# Large ribosomal subunit protein uL16c (rpl16) in Zea mays

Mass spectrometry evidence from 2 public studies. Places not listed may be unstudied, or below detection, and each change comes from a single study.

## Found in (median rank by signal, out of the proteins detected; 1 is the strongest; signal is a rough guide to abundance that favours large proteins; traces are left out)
- leaf | #360 of 1200 (1 study)

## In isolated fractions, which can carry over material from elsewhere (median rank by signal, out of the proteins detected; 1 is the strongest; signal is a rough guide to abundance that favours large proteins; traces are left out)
- leaf, depleted of abundant proteins | #610 of 2100 (1 study)

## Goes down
- low nitrogen (10% N) vs high nitrogen (100% N) [leaves of popcorn inbred line P2 (high nitrogen use efficiency) at V6 stage]: 2.9x (n=3)
- drought (10 days) vs well-watered, in inbred B73 [RuBisCO-depleted leaf extracts of maize inbred B73]: 2.2x (n=3)